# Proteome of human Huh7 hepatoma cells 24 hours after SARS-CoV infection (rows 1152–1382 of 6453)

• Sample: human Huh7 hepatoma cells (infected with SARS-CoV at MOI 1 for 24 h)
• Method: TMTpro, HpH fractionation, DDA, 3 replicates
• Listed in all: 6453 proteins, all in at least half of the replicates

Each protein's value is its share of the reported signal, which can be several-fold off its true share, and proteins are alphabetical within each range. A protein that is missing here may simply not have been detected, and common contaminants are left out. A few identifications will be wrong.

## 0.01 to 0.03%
• ABAT
• ABHD12
• ACAA1
• ACBD5
• ACO1
• ACOT9
• ACOX1
• ACSL1
• ACTR3
• ADD3
• ADNP
• ADSL
• ADSS2
• AGMAT
• ALDH5A1
• ANLN
• ANP32A
• ANP32E
• AP2A2
• AP3D1
• APEH
• APRT
• AQR
• ARID1A
• ARL8B
• ARPC3
• ARPC4
• ASS1
• ATP2B2
• AUP1
• BAZ1B
• BIN1
• BUB3
• CA2
• CAST
• CBS
• CCDC124
• CD63
• CDC73
• CHMP4B
• CHORDC1
• CHP1
• CISD2
• CNDP2
• COPE
• CPNE1
• CPS1
• CPSF3
• CRTAP
• CSNK2A2
• CSTF3
• CTSB
• CUL3
• CUL4B
• CYB5B
• CYFIP1
• DAG1
• DAP3
• DBT
• DDAH2
• DDX47
• DIP2B
• DIS3
• DLG1
• DNAJC11
• DRG1
• DYNLL1
• EEF1E1
• EIF2A
• EIF3F
• EIF4H
• ELOB
• EPHB4
• ERGIC1
• ESYT2
• EWSR1
• FAM3C
• FANCI
• FKBP2
• FKBP5
• FTSJ3
• GAPVD1
• GBA1
• GGCX
• GGT1
• GLS
• GMDS
• GOLGA3
• GORASP2
• GRSF1
• GSPT1
• HACD2
• HARS2
• HDHD5
• HECTD1
• HELLS
• HMGA1
• HNMT
• HP1BP3
• HTATSF1
• IDH3B
• IKBIP
• IST1
• ITGA1
• ITGA2
• JUP
• KDM1A
• KDM3B
• KIF13B
• KIF21A
• LIN28B
• LSM8
• MAVS
• ME1
• MIA2
• MRPL37
• MT-CO2
• NAMPT
• NAPA
• NDUFA4
• NFKB1
• NFS1
• NIPBL
• NMT1
• NOL11
• NPLOC4
• NRDC
• NUP62
• NUP85
• NXF1
• PAF1
• PALM2AKAP2
• PBRM1
• PCYT1A
• PDCD5
• PDHX
• PGM3
• PHF3
• PICALM
• PIGT
• PIR
• PITPNB
• PLD1
• PNP
• POLD1
• PPIF
• PPM1G
• PPP1R10
• PPP5C
• PREP
• PRRC1
• PSAP
• PSMB6
• PSMD4
• PSMD5
• PSMD7
• PSME3
• PTCD3
• PTGES2
• PTGES3
• PTPN23
• QDPR
• QNG1
• RAB21
• RAB5C
• RAE1
• RB1
• RBM12B
• RBM25
• RBM26
• RBM3
• RBM39
• RBM6
• RCC2
• RCN2
• RFC4
• RHOA
• RNPEP
• RO60
• RPAP3
• RPL18
• RPL24
• RPL32
• RPS15
• SARDH
• SEC13
• SEC61A1
• SFN
• SH3GL1
• SHTN1
• SKIC8
• SLC25A11
• SLC38A2
• SLC7A2
• SLIRP
• SLTM
• SORD
• SPATS2L
• SRRM2
• STRN3
• STT3B
• STX18
• SUGT1
• SUMO1
• SUN2
• TACC1
• TES
• THOC2
• THOP1
• TIAL1
• TMA7
• TMED2
• TMED4
• TMOD3
• TNPO1
• TOMM34
• TOMM40
• TRIP10
• TSFM
• TST
• TTLL12
• UBE2L3
• VBP1
• VRK1
• WDR12
• WNK1
• XAB2
• XPO5
• YKT6
• YWHAB
• ZNF326